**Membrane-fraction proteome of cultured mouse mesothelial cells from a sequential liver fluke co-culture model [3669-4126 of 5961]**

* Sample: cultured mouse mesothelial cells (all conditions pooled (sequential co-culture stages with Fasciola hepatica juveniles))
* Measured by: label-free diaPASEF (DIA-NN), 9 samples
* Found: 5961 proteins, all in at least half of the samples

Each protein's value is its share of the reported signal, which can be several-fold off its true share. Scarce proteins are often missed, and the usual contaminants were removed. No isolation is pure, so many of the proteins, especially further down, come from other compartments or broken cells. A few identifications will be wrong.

Gene,Name,Share (ppm)
Sephs2,"Selenide, water dikinase 2",30
Polr2i,DNA-directed RNA polymerase II subunit RPB9,30
Vps4a,Vacuolar protein sorting-associated protein 4A,30
Tex2,Testis-expressed protein 2,30
Ctdspl2,CTD small phosphatase-like protein 2,30
Noct,Nocturnin,30
Ttc39b,Tetratricopeptide repeat protein 39B,30
Tm2d3,TM2 domain-containing protein 3,30
Ctnna1,Catenin alpha-1,30
Rsrc2,Arginine/serine-rich coiled-coil protein 2,30
Fth1,Ferritin heavy chain,30
Agl,Glycogen debranching enzyme,30
Uchl3,Ubiquitin carboxyl-terminal hydrolase isozyme L3,30
Commd8,COMM domain-containing protein 8,30
Rab11fip5,Rab11 family-interacting protein 5,30
Rhob,Rho-related GTP-binding protein RhoB,30
Mlf2,Myeloid leukemia factor 2,30
Srd5a3,Polyprenal reductase,30
Man2b1,Lysosomal alpha-mannosidase,30
Neu3,Sialidase-3,30
Med17,Mediator of RNA polymerase II transcription subunit 17,30
Rfc3,Replication factor C subunit 3,30
Glt8d1,Glycosyltransferase 8 domain-containing protein 1,30
Jmjd6,Bifunctional arginine demethylase and lysyl-hydroxylase JMJD6,30
Lpcat1,Lysophosphatidylcholine acyltransferase 1,30
Alg9,"Alpha-1,2-mannosyltransferase ALG9",30
Xrn1,5'-3' exoribonuclease 1,30
Gyg1,Glycogenin-1,30
Polr2c,DNA-directed RNA polymerase II subunit RPB3,30
Ccnt1,Cyclin-T1,30
Synpo,Synaptopodin,30
Sel1l3,Protein sel-1 homolog 3,30
Klhdc4,Kelch domain-containing protein 4,30
Tbl1x,F-box-like/WD repeat-containing protein TBL1X,30
Phf6,PHD finger protein 6,30
Tut7,Terminal uridylyltransferase 7,30
Trappc1,Trafficking protein particle complex subunit 1,30
Cdc42ep1,Cdc42 effector protein 1,30
Sec24a,Protein transport protein Sec24A,29
Cks2,Cyclin-dependent kinases regulatory subunit 2,29
Pip4k2a/Pip4k2b,Phosphatidylinositol 5-phosphate 4-kinase type-2 alpha,29
Ripk1,Receptor-interacting serine/threonine-protein kinase 1,29
Mtres1,Mitochondrial transcription rescue factor 1,29
Alg13,UDP-N-acetylglucosamine transferase subunit ALG13,29
Nfyc,Nuclear transcription factor Y subunit gamma,29
Borcs5,BLOC-1-related complex subunit 5,29
Herc2,E3 ubiquitin-protein ligase HERC2,29
Gtf3c5,General transcription factor 3C polypeptide 5,29
Gfus,GDP-L-fucose synthase,29
Hook3,Protein Hook homolog 3,29
Gys1,"Glycogen [starch] synthase, muscle",29
Sbds,Ribosome maturation protein SBDS,29
Tmc6,Transmembrane channel-like protein 6,29
Nsmce2,E3 SUMO-protein ligase NSE2,29
Axl,Tyrosine-protein kinase receptor UFO,29
Rrp7a,Ribosomal RNA-processing protein 7 homolog A,29
Inpp5k,Inositol polyphosphate 5-phosphatase K,29
Pepd,Xaa-Pro dipeptidase,29
Q9D937,Uncharacterized protein C11orf98 homolog,29
Dnajc17,DnaJ homolog subfamily C member 17,29
Sidt2,SID1 transmembrane family member 2,29
Mff,Mitochondrial fission factor,29
Mterf3,"Transcription termination factor 3, mitochondrial",29
Lrp10,Low-density lipoprotein receptor-related protein 10,29
Nemf,Ribosome quality control complex subunit NEMF,29
Galk2,N-acetylgalactosamine kinase,29
Eif1a,Eukaryotic translation initiation factor 1A,29
Pgp,Glycerol-3-phosphate phosphatase,29
Mcrip1,Mapk-regulated corepressor-interacting protein 1,29
Arfgap3,ADP-ribosylation factor GTPase-activating protein 3,29
Dhrs9,Dehydrogenase/reductase SDR family member 9,29
Lrrc8e,Volume-regulated anion channel subunit LRRC8E,29
Phf2,Lysine-specific demethylase PHF2,29
Stard3,StAR-related lipid transfer protein 3,29
Ascc3,Activating signal cointegrator 1 complex subunit 3,29
Cbl,E3 ubiquitin-protein ligase CBL,29
Uap1,UDP-N-acetylhexosamine pyrophosphorylase,29
Dock1,Dedicator of cytokinesis protein 1,29
Arhgap18,Rho GTPase-activating protein 18,29
Asap1,"Arf-GAP with SH3 domain, ANK repeat and PH domain-containing protein 1",29
Gpr107,Protein GPR107,29
Ube2z,Ubiquitin-conjugating enzyme E2 Z,29
Cemip2,Cell surface hyaluronidase,29
Znf830,Zinc finger protein 830,29
Ube2g2,Ubiquitin-conjugating enzyme E2 G2,29
Lsm14b,Protein LSM14 homolog B,29
Ube2c,Ubiquitin-conjugating enzyme E2 C,29
Txndc9,Thioredoxin domain-containing protein 9,29
Selenon,Selenoprotein N,29
Ttn,Titin,29
Skic3,Superkiller complex protein 3,29
Eif2b3,Translation initiation factor eIF2B subunit gamma,29
Foxred1,FAD-dependent oxidoreductase domain-containing protein 1,29
Cnot10,CCR4-NOT transcription complex subunit 10,29
Hyal2,Hyaluronidase-2,29
Gpat4,Glycerol-3-phosphate acyltransferase 4,29
Ung,Uracil-DNA glycosylase,29
Q3TQI7,Splicing factor C9orf78 homolog,28
Cdk16/Cdk17,Cyclin-dependent kinase 16,28
Slc4a2,Anion exchange protein 2,28
Stk3,Serine/threonine-protein kinase 3,28
Cox20,"Cytochrome c oxidase assembly protein COX20, mitochondrial",28
Pde6d,"Retinal rod rhodopsin-sensitive cGMP 3',5'-cyclic phosphodiesterase subunit delta",28
Coq3,"Ubiquinone biosynthesis O-methyltransferase, mitochondrial",28
Sec24d,"SEC24 homolog D, COPII coat complex component",28
Eed,Polycomb protein EED,28
Scaf8,SR-related and CTD-associated factor 8,28
Rlig1,RNA ligase 1,28
Lrrfip1,Leucine-rich repeat flightless-interacting protein 1,28
Denr,Density-regulated protein,28
Uck2,Uridine-cytidine kinase 2,28
Fastkd3,"FAST kinase domain-containing protein 3, mitochondrial",28
Baz1b,Tyrosine-protein kinase BAZ1B,28
Trappc6b,Trafficking protein particle complex subunit 6B,28
Impdh1,Inosine-5'-monophosphate dehydrogenase 1,28
Tbc1d23,TBC1 domain family member 23,28
Mettl3,N(6)-adenosine-methyltransferase catalytic subunit METTL3,28
Pola2,DNA polymerase alpha subunit B,28
Washc1,WASH complex subunit 1,28
Guf1,"Translation factor Guf1, mitochondrial",28
Myo18a,Unconventional myosin-XVIIIa,28
Stk11ip,Serine/threonine-protein kinase 11-interacting protein,28
Maea,E3 ubiquitin-protein transferase MAEA,28
Ube2o,(E3-independent) E2 ubiquitin-conjugating enzyme UBE2O,28
Fn1,Fibronectin,28
Ube3a,Ubiquitin-protein ligase E3A,28
Cdk5,Cyclin-dependent kinase 5,28
Ntpcr,Cancer-related nucleoside-triphosphatase homolog,28
Tapbpl,Tapasin-related protein,28
Rab13,Ras-related protein Rab-13,28
Specc1l,Cytospin-A,28
Dennd4c,DENN domain-containing protein 4C,28
Cdkn2aip,CDKN2A-interacting protein,28
Med20,Mediator of RNA polymerase II transcription subunit 20,28
Ppp5c,Serine/threonine-protein phosphatase 5,28
Uba3,NEDD8-activating enzyme E1 catalytic subunit,28
DSCC1,Sister chromatid cohesion protein DCC1,28
Panx1,Pannexin-1,28
Ercc3,General transcription and DNA repair factor IIH helicase/translocase subunit XPB,28
Retreg3,Reticulophagy regulator 3,28
Usp15,Ubiquitin carboxyl-terminal hydrolase 15,28
Tfpi,Tissue factor pathway inhibitor,28
Ank3,Ankyrin-3,28
Cxxc1,CXXC-type zinc finger protein 1,28
Eif2d,Eukaryotic translation initiation factor 2D,28
Dnajc25,DnaJ homolog subfamily C member 25,28
Faf1,FAS-associated factor 1,28
Vps33b,Vacuolar protein sorting-associated protein 33B,28
Msra,Mitochondrial peptide methionine sulfoxide reductase,28
Spag9,C-Jun-amino-terminal kinase-interacting protein 4,28
C1galt1,Glycoprotein-N-acetylgalactosamine 3-beta-galactosyltransferase 1,28
Tmc4,Voltage-gated chloride channel TMC4,28
Pcf11,Pre-mRNA cleavage complex 2 protein Pcf11,27
Ptprm,Receptor-type tyrosine-protein phosphatase mu,27
Kank2,KN motif and ankyrin repeat domain-containing protein 2,27
Cnot4,CCR4-NOT transcription complex subunit 4,27
Fbxo21,F-box only protein 21,27
Trpm4,Transient receptor potential cation channel subfamily M member 4,27
Rbm42,RNA-binding protein 42,27
Pnpo,Pyridoxine-5'-phosphate oxidase,27
Ampd2,AMP deaminase 2,27
Bnip2,BCL2/adenovirus E1B 19 kDa protein-interacting protein 2,27
Serinc1,Serine incorporator 1,27
Cog2,Conserved oligomeric Golgi complex subunit 2,27
Mat2a,S-adenosylmethionine synthase isoform type-2,27
Abca5,Cholesterol transporter ABCA5,27
Uqcc4,Ubiquinol-cytochrome c reductase complex assembly factor 4,27
Ehbp1,EH domain-binding protein 1,27
Grpel2,"GrpE protein homolog 2, mitochondrial",27
Bad,Bcl2-associated agonist of cell death,27
Cfdp1,Craniofacial development protein 1,27
Saraf,Store-operated calcium entry-associated regulatory factor,27
Lrp1b,Low-density lipoprotein receptor-related protein 1B,27
Rexo4,RNA exonuclease 4,27
Tamm41,"Phosphatidate cytidylyltransferase, mitochondrial",27
Mfsd5,Molybdate-anion transporter,27
Utp23,rRNA-processing protein UTP23 homolog,27
Trmt6,tRNA (adenine(58)-N(1))-methyltransferase non-catalytic subunit TRM6,27
Tiprl,TIP41-like protein,27
Sbno1,Protein strawberry notch homolog 1,27
Rcc1l,RCC1-like G exchanging factor-like protein,27
Tmem135,Transmembrane protein 135,27
Wasf2,Actin-binding protein WASF2,27
Scyl1,N-terminal kinase-like protein,27
Kif2c,Kinesin-like protein KIF2C,27
Mettl13,eEF1A lysine and N-terminal methyltransferase,27
Ripor1,Rho family-interacting cell polarization regulator 1,27
Usp28,Ubiquitin carboxyl-terminal hydrolase 28,27
Tspan9,Tetraspanin-9,27
Pde4dip,Myomegalin,27
Mtnd4,NADH-ubiquinone oxidoreductase chain 4,27
Riox2,Ribosomal oxygenase 2,27
Pus10,tRNA pseudouridine synthase Pus10,27
Cggbp1,CGG triplet repeat-binding protein 1,27
Man1a1,"Mannosyl-oligosaccharide 1,2-alpha-mannosidase IA",27
Cog4,Conserved oligomeric Golgi complex subunit 4,27
Oat,"Ornithine aminotransferase, mitochondrial",27
Tmem268,Transmembrane protein 268,27
Arb2a,Cotranscriptional regulator ARB2A,27
Gltp,Glycolipid transfer protein,27
Elmod2,ELMO domain-containing protein 2,27
Psmg2,Proteasome assembly chaperone 2,27
Tmcc1,Transmembrane and coiled-coil domains protein 1,27
Arid4a,AT-rich interactive domain-containing protein 4A,27
Kin,DNA/RNA-binding protein KIN17,27
Peak1,Inactive tyrosine-protein kinase PEAK1,27
Arl6,ADP-ribosylation factor-like protein 6,27
Stat1,Signal transducer and activator of transcription 1,26
Mlh1,DNA mismatch repair protein Mlh1,26
Wac,WW domain-containing adapter protein with coiled-coil,26
Cog3,Conserved oligomeric Golgi complex subunit 3,26
Gtf2b,Transcription initiation factor IIB,26
Arfip2,Arfaptin-2,26
Ppp4r3a,Serine/threonine-protein phosphatase 4 regulatory subunit 3A,26
Trit1,tRNA dimethylallyltransferase,26
Mnat1,CDK-activating kinase assembly factor MAT1,26
Ccdc59,Thyroid transcription factor 1-associated protein 26,26
Prkacb,cAMP-dependent protein kinase catalytic subunit beta,26
Usp8,Ubiquitin carboxyl-terminal hydrolase 8,26
Washc2,WASH complex subunit 2,26
Bsdc1,BSD domain-containing protein 1,26
Trmt1,tRNA (guanine(26)-N(2))-dimethyltransferase,26
Pgap1,GPI inositol-deacylase,26
Usp24,Ubiquitin carboxyl-terminal hydrolase 24,26
Slc35b3,Adenosine 3'-phospho 5'-phosphosulfate transporter 2,26
Wipf1,WAS/WASL-interacting protein family member 1,26
Mief1,Mitochondrial dynamics protein MID51,26
Itprip,"Inositol 1,4,5-trisphosphate receptor-interacting protein",26
Chmp7,Charged multivesicular body protein 7,26
Trmt5,tRNA (guanine(37)-N(1))-methyltransferase,26
Ankrd46,Ankyrin repeat domain-containing protein 46,26
Ncaph,Condensin complex subunit 2,26
Fbxo22,F-box only protein 22,26
Prkd3,Serine/threonine-protein kinase D3,26
Vps39,Vam6/Vps39-like protein,26
Anapc2,Anaphase-promoting complex subunit 2,26
Supt4h1a/Supt4h1b,Transcription elongation factor SPT4-A,26
Osmr,Oncostatin-M-specific receptor subunit beta,26
Fitm2,Acyl-coenzyme A diphosphatase FITM2,26
Rpp38,Ribonuclease P protein subunit p38,26
Paat,ATPase PAAT,26
Smpd2,Sphingomyelin phosphodiesterase 2,26
Rps19bp1,Active regulator of SIRT1,26
Lcmt1,Leucine carboxyl methyltransferase 1,26
Cpne1,Copine-1,26
Ttyh3,Protein tweety homolog 3,26
Cyb561a3,Lysosomal membrane ascorbate-dependent ferrireductase CYB561A3,26
Cox18,"Cytochrome c oxidase assembly protein COX18, mitochondrial",26
Rnf214,RING finger protein 214,26
Fam171a2,Protein FAM171A2,26
Araf/Braf/Raf1,Serine/threonine-protein kinase A-Raf,26
Etfa,"Electron transfer flavoprotein subunit alpha, mitochondrial",26
Tonsl,Tonsoku-like protein,26
Steap1,STEAP1 protein,26
Srbd1,S1 RNA-binding domain-containing protein 1,26
Sirt3,NAD-dependent protein deacetylase sirtuin-3,26
Kdm3b,Lysine-specific demethylase 3B,26
Usp33,Ubiquitin carboxyl-terminal hydrolase 33,26
Mettl16,RNA N(6)-adenosine-methyltransferase METTL16,26
Chpf2,Hexosyltransferase,26
Gdap2,Ganglioside-induced differentiation-associated protein 2,26
Sema3e,Semaphorin-3E,26
Mgat1,"Alpha-1,3-mannosyl-glycoprotein 2-beta-N-acetylglucosaminyltransferase",26
Men1,Menin,26
Mtpn,Myotrophin,26
Snx18,Sorting nexin-18,25
Cmc1,COX assembly mitochondrial protein homolog,25
Rwdd4,RWD domain-containing protein 4,25
Epm2aip1,EPM2A-interacting protein 1,25
COA4,"Cytochrome c oxidase assembly factor 4 homolog, mitochondrial",25
Elovl7,Very long chain fatty acid elongase 7,25
Ccdc9,Coiled-coil domain-containing protein 9,25
Ccnb2,G2/mitotic-specific cyclin-B2,25
Ctdnep1,CTD nuclear envelope phosphatase 1,25
Med18,Mediator of RNA polymerase II transcription subunit 18,25
Commd5,COMM domain-containing protein 5,25
Baiap2l1,BAR/IMD domain-containing adapter protein 2-like 1,25
Trim33,E3 ubiquitin-protein ligase TRIM33,25
Tsen34,tRNA-splicing endonuclease subunit Sen34,25
C1qtnf5,Complement C1q tumor necrosis factor-related protein 5,25
Dock8,Dedicator of cytokinesis protein 8,25
Dnajc9,DnaJ homolog subfamily C member 9,25
Gorasp1,Golgi reassembly-stacking protein 1,25
Cnot7,CCR4-NOT transcription complex subunit 7,25
Arfgap2,ADP-ribosylation factor GTPase-activating protein 2,25
Dpp9,Dipeptidyl peptidase 9,25
Zyx,Zyxin,25
Fbxo11,F-box only protein 11,25
Timm8b,Mitochondrial import inner membrane translocase subunit Tim8 B,25
Gtpbp1,GTP-binding protein 1,25
Cln6,"Ceroid-lipofuscinosis, neuronal 6",25
Fpgs,"Folylpolyglutamate synthase, mitochondrial",25
Trappc8,Trafficking protein particle complex 8,25
Ywhaz,14-3-3 protein zeta/delta,25
Snupn,Snurportin-1,25
Slc26a11,Sodium-independent sulfate anion transporter,25
Nus1,Dehydrodolichyl diphosphate synthase complex subunit Nus1,25
H2-T23,"H-2 class I histocompatibility antigen, D-37 alpha chain",25
Smap2,Stromal membrane-associated protein 2,25
Golim4,Golgi integral membrane protein 4,25
St3gal4,"CMP-N-acetylneuraminate-beta-galactosamide-alpha-2,3-sialyltransferase 4",25
Mbnl3,Muscleblind-like protein 3,25
Afap1,Actin filament-associated protein 1,25
Mapk4,Mitogen-activated protein kinase 4,25
Mbtps1,Membrane-bound transcription factor site-1 protease,25
Wdr89,WD repeat-containing protein 89,25
Prrc1,Protein PRRC1,25
Ca5b,"Carbonic anhydrase 5B, mitochondrial",25
Trim32,E3 ubiquitin-protein ligase TRIM32,25
Myl6b,Myosin light chain 6B,25
P2rx4,P2X purinoceptor 4,25
Dgke,Diacylglycerol kinase epsilon,25
Ptpn23,Tyrosine-protein phosphatase non-receptor type 23,25
Tmem167b,Protein kish-B,25
Igsf8,Immunoglobulin superfamily member 8,24
Spart,Spartin,24
Tbcd,Tubulin-specific chaperone D,24
Ppp3ca,Protein phosphatase 3 catalytic subunit alpha,24
Rptor,Regulatory-associated protein of mTOR,24
Adi1,Acireductone dioxygenase,24
Map7d1,MAP7 domain-containing protein 1,24
St7,Suppressor of tumorigenicity 7 protein,24
Mfsd8,Major facilitator superfamily domain-containing protein 8,24
Gde1,Glycerophosphodiester phosphodiesterase 1,24
Plk1,Serine/threonine-protein kinase PLK1,24
Ints5,Integrator complex subunit 5,24
Septin10,Septin-10,24
Dcxr,L-xylulose reductase,24
Itga1,Integrin alpha-1,24
Tmem131,Transmembrane protein 131,24
Rraga,Ras-related GTP-binding protein A,24
Ttc19,"Tetratricopeptide repeat protein 19, mitochondrial",24
Akt1,RAC-alpha serine/threonine-protein kinase,24
Iah1,Isoamyl acetate-hydrolyzing esterase 1 homolog,24
Reck,Reversion-inducing cysteine-rich protein with Kazal motifs,24
Polr2g,DNA-directed RNA polymerase II subunit RPB7,24
Lsm14a,Protein LSM14 homolog A,24
Ttc7b,Tetratricopeptide repeat protein 7B,24
Inpp5f,Phosphatidylinositide phosphatase SAC2,24
Crkl,Crk-like protein,24
Itpripl2,"Inositol 1,4,5-trisphosphate receptor-interacting protein-like 2",24
Heg1,Protein HEG homolog 1,24
Srcap,Snf2-related CREBBP activator protein,24
Morc2a,ATPase MORC2A,24
Calhm2,Calcium homeostasis modulator protein 2,24
Lmbrd2,G-protein coupled receptor-associated protein LMBRD2,24
Ehbp1l1,EH domain-binding protein 1-like protein 1,24
Gcc1,GRIP and coiled-coil domain-containing protein 1,24
Slc36a4,Neutral amino acid uniporter 4,24
Pgm3,Phosphoacetylglucosamine mutase,24
Smarcd2,SWI/SNF-related matrix-associated actin-dependent regulator of chromatin subfamily D member 2,24
Ss18,Protein SSXT,24
Ppm1a,Protein phosphatase 1A,24
Slu7,Pre-mRNA-splicing factor SLU7,24
Mtrf1,"Peptide chain release factor 1, mitochondrial",24
Tmem205,Transmembrane protein 205,24
Hpf1,Histone PARylation factor 1,24
Knop1,Lysine-rich nucleolar protein 1,24
Pef1,Peflin,24
Arrb2,Beta-arrestin-2,24
Apbb1ip,Amyloid beta A4 precursor protein-binding family B member 1-interacting protein,24
Tram2,Translocating chain-associated membrane protein 2,24
Ube2a,Ubiquitin-conjugating enzyme E2 A,24
Ust,Uronyl 2-sulfotransferase,24
Ubr5,E3 ubiquitin-protein ligase UBR5,24
Wnk1,Serine/threonine-protein kinase WNK1,24
Znf593,Zinc finger protein 593,24
Prkca,Protein kinase C alpha type,24
Ankle2,Ankyrin repeat and LEM domain-containing protein 2,24
Ap3b2/Ap3b1,AP-3 complex subunit beta-2,24
Mprip,Myosin phosphatase Rho-interacting protein,24
Kif16b,Kinesin-like protein KIF16B,24
Caap1,Caspase activity and apoptosis inhibitor 1,24
Slc41a1,Solute carrier family 41 member 1,24
Nxn,Nucleoredoxin,24
Adprs,ADP-ribosylhydrolase ARH3,24
Nfxl1,"Nuclear transcription factor, X-box binding-like 1",24
Prnp,Major prion protein,24
Osbpl3,Oxysterol-binding protein-related protein 3,24
Sema4b,Semaphorin-4B,24
Cdk6,Cyclin-dependent kinase 6,24
Vps37b,Vacuolar protein sorting-associated protein 37B,24
Top2b,DNA topoisomerase 2-beta,24
Chd1,Chromodomain-helicase-DNA-binding protein 1,24
Bola2,BolA-like protein 2,24
Cep55,Centrosomal protein of 55 kDa,24
Scap,Sterol regulatory element-binding protein cleavage-activating protein,24
Rrm2,Ribonucleoside-diphosphate reductase subunit M2,24
Slc35d1,Nucleotide sugar transporter SLC35D1,24
Prelid1,"PRELI domain-containing protein 1, mitochondrial",24
Naa35,"N-alpha-acetyltransferase 35, NatC auxiliary subunit",24
Psen1,Presenilin-1,24
Dock11,Dedicator of cytokinesis protein 11,24
Stard7,"StAR-related lipid transfer protein 7, mitochondrial",23
Tbc1d22a,TBC1 domain family member 22A,23
Dkk3,Dickkopf-related protein 3,23
Med16,Mediator of RNA polymerase II transcription subunit 16,23
Phldb2,Pleckstrin homology-like domain family B member 2,23
Mkrn2,E3 ubiquitin-protein ligase makorin-2,23
Drosha,Ribonuclease 3,23
Dhx35,Probable ATP-dependent RNA helicase DHX35,23
Med23,Mediator of RNA polymerase II transcription subunit 23,23
Cpne8,Copine-8,23
Cnot6l,CCR4-NOT transcription complex subunit 6-like,23
Med24,Mediator of RNA polymerase II transcription subunit 24,23
Wapl,Wings apart-like protein homolog,23
Ncs1,Neuronal calcium sensor 1,23
Vipas39,Spermatogenesis-defective protein 39 homolog,23
Dnaaf5,Dynein axonemal assembly factor 5,23
Pus7,Pseudouridylate synthase 7 homolog,23
Maged1,Melanoma-associated antigen D1,23
B3gat3,Galactosylgalactosylxylosylprotein 3-beta-glucuronosyltransferase 3,23
Jtb,Protein JTB,23
Git1,ARF GTPase-activating protein GIT1,23
Pcm1,Pericentriolar material 1 protein,23
Gatd1,Glutamine amidotransferase-like class 1 domain-containing protein 1,23
Rabggta,Geranylgeranyl transferase type-2 subunit alpha,23
Rap1gds1,Rap1 GTPase-GDP dissociation stimulator 1,23
Atg7,Ubiquitin-like modifier-activating enzyme ATG7,23
Bcas3,BCAS3 microtubule associated cell migration factor,23
Eif2b1,Translation initiation factor eIF2B subunit alpha,23
Gmds,"GDP-mannose 4,6 dehydratase",23
Arpc1a,Actin-related protein 2/3 complex subunit 1A,23
Dipk2a,Divergent protein kinase domain 2A,23
B4galt3,"Beta-1,4-galactosyltransferase 3",23
Alg1,Chitobiosyldiphosphodolichol beta-mannosyltransferase,23
Snx14,Sorting nexin-14,23
Cit,Citron Rho-interacting kinase,23
Stag2,Cohesin subunit SA-2,23
Champ1,Chromosome alignment-maintaining phosphoprotein 1,23
Upf2,Regulator of nonsense transcripts 2,23
Selenos,Selenoprotein S,23
Nudcd1,NudC domain-containing protein 1,23
Pdf,"Peptide deformylase, mitochondrial",23
Gga2,ADP-ribosylation factor-binding protein GGA2,23
Akap9,A-kinase anchor protein 9,23
Rai14,Ankycorbin,23
Pbk,Lymphokine-activated killer T-cell-originated protein kinase,23
L3mbtl3,Lethal(3)malignant brain tumor-like protein 3,23
Mettl1,tRNA (guanine-N(7)-)-methyltransferase,23
Ppp3r1,Calcineurin subunit B type 1,23
Ormdl3,ORM1-like protein 3,23
Ssc5d,Soluble scavenger receptor cysteine-rich domain-containing protein SSC5D,23
Tbc1d17,TBC1 domain family member 17,23
Notch2,Neurogenic locus notch homolog protein 2,23
Phactr4,Phosphatase and actin regulator 4,23
Lrp6,Low-density lipoprotein receptor-related protein 6,23
Herc4,Probable E3 ubiquitin-protein ligase HERC4,23
Dock9,Dedicator of cytokinesis protein 9,23
Pdcd5,Programmed cell death protein 5,23
Dnajb1,DnaJ homolog subfamily B member 1,23
Med14,Mediator of RNA polymerase II transcription subunit 14,23
Rflnb,Refilin-B,23
Gphn,Gephyrin,23
Erbb2,Receptor tyrosine-protein kinase erbB-2,23
Wdr6,tRNA (34-2'-O)-methyltransferase regulator WDR6,23
Sp100,Nuclear autoantigen Sp-100,23
Mrrf,"Ribosome-recycling factor, mitochondrial",23